DG 16:0_22:4

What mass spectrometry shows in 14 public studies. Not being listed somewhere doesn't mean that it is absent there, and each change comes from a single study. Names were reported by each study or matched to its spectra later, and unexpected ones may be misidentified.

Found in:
* basal ganglia (Mus musculus) [2 studies]
* cerebellum (Mus musculus) [2 studies]
* cerebral cortex (Mus musculus) [2 studies]
* hippocampus (Mus musculus) [2 studies]
* hypothalamus (Mus musculus) [2 studies]
* medulla (Mus musculus) [2 studies]
* midbrain (Mus musculus) [2 studies]
* olfactory bulb (Mus musculus) [2 studies]
* pons (Mus musculus) [2 studies]
* thalamus (Mus musculus) [2 studies]
* lung (Mus musculus) [2 studies]
* tongue (Homo sapiens) [1 study]
* subcutaneous adipose tissue (Homo sapiens) [1 study]
* visceral adipose tissue (Homo sapiens) [1 study]
* bone (Homo sapiens) [1 study]
* superior frontal grey matter (Homo sapiens) [1 study]
* superior frontal white matter (Homo sapiens) [1 study]
* superior parietal grey matter (Homo sapiens) [1 study]
* superior parietal white matter (Homo sapiens) [1 study]
* liver tumor (Mus musculus) [1 study]
* lung airways (Mus musculus) [1 study]
* lung (Mus musculus with Mycobacterium tuberculosis) [1 study]
* blood plasma (Mus musculus) [1 study]
* bone marrow-derived macrophages (Mus musculus) [1 study]
* blood plasma (Rattus norvegicus) [1 study]
* hippocampus (Rattus norvegicus) [1 study]
* heart (Rattus norvegicus) [1 study]
* lung (Rattus norvegicus) [1 study]

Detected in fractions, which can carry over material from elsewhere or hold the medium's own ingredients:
* skeletal muscle, mitochondria (Mus musculus) [1 study]

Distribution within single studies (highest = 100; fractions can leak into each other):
* Mus musculus: medulla 100, pons 84, cerebellum 73, thalamus 59, down to olfactory bulb 31

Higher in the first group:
* tumor vs adjacent liver, high fat diet with diethylnitrosamine [hepatocellular carcinoma tumor tissue of adult male C57BL/6N mice vs liver of adult male C57BL/6N mice]: 6.4-fold (n=4)

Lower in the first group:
* LPS plus IFNγ vs untreated [bone marrow-derived macrophages from mice]: 1.6-fold (n=4)
* 4 weeks after Mycobacterium tuberculosis infection vs uninfected [lung of adult female BALB/c mice]: 1.7-fold (n=6)

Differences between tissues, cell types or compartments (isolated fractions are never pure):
* cerebellum vs cerebral cortex [brain regions of 92-week-old wild-type C57BL/6N mice]: 1.7-fold higher (n=16)